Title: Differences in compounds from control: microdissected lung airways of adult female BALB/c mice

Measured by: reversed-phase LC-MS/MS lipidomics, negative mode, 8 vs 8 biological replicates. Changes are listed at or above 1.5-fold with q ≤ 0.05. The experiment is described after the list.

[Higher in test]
name	fold
Hex2Cer 34:1;O2	7x
PC O-16:0_18:2	2.9x
PC O-18:1_22:6	2.8x
LPC O-16:0	2.7x
PG 22:4_22:6	2.4x
PG 22:5_22:6	2.3x
PC O-16:0_16:1	2.3x
PG 20:4_22:6	2.3x
PG 22:6_22:6	2.3x
PG 18:1_22:5	2.2x
PS 16:0_18:2	2x
PE 18:0_24:4	2x
PI O-18:1_20:4	1.9x
PG 18:2_22:6	1.9x
PG 20:3_22:6	1.8x
PG 18:1_22:6	1.8x

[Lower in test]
molecule	fold
PC O-16:1_16:0	2.3x
SM 38:1;O2	1.9x
PC O-16:1_18:1	1.8x
SM 40:1;O2	1.6x
SM 38:2	1.6x

What differed: house dust mite sensitization vs saline, filtered air. Female BALB/c mice were sensitized intranasally to house dust mite allergen, or given saline, on days 1, 3 and 5. They were challenged again on days 12–14, and both groups breathed filtered air after each challenge. House dust mite triggers a type 2 allergic airway inflammation that models asthma. The airways were dissected away from the lung parenchyma and their lipids were measured by reversed-phase LC-MS in negative ion mode.

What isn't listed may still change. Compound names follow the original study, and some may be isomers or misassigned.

The largest rise is in a dihexosylceramide (Hex2Cer 34:1), a glycosphingolipid such as lactosylceramide. Many phosphatidylglycerols with 22:6 or other polyunsaturated chains roughly double, as do several ether-linked phosphatidylcholines. A few sphingomyelins and two other ether-linked phosphatidylcholines fall.